PF3D7_0418500 Trafficking protein particle complex subunit in Plasmodium falciparum

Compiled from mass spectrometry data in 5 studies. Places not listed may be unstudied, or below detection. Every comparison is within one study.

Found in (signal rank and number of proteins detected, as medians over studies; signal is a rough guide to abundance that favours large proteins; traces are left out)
• asexual blood stage (Plasmodium falciparum with Homo sapiens) | #1300 of 5900 (1 study)
• stage V gametocytes | #790 of 2300 (1 study)
• gametocytes | #1100 of 4300 (1 study)
• cultured cells (Plasmodium falciparum with Homo sapiens) | #910 of 2600 (1 study)
• cultured cells | #1300 of 3800 (2 studies, 1300 to 1400)